Title: ttc19 (Tetratricopeptide repeat protein 19, mitochondrial), Danio rerio [A4QP73]

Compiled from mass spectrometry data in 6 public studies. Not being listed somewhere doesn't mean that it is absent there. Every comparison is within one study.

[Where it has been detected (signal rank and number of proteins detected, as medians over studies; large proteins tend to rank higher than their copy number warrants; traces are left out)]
retina; rank 150 of 1300 (1 study)
brain; rank 350 of 800 (1 study)
ventricle; rank 1200 of 5000 (1 study)
atrium; rank 1600 of 5300 (1 study)
heart; rank 780 of 1200 (1 study)
eye; rank 1600 of 2700 (1 study)
larval trunk; rank 4300 of 6800 (1 study)